Title: GTP cyclohydrolase MptA (mptA), Methanococcus maripaludis [Q6M183]

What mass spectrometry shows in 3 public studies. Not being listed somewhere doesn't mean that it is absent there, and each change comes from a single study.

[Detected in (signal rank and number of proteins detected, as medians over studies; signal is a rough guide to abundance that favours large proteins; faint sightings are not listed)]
• cultured cells — #340 of 730 (3 studies, 330 to 370)
• cultured cells (Methanococcus maripaludis with Desulfovibrio vulgaris) — #1300 of 3000 (1 study)

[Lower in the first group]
• HR2 coculture sample 1000 vs ancestral coculture, in syntrophic coculture of Methanococcus maripaludis and Desulfovibrio vulgaris: 2.2x (n=5)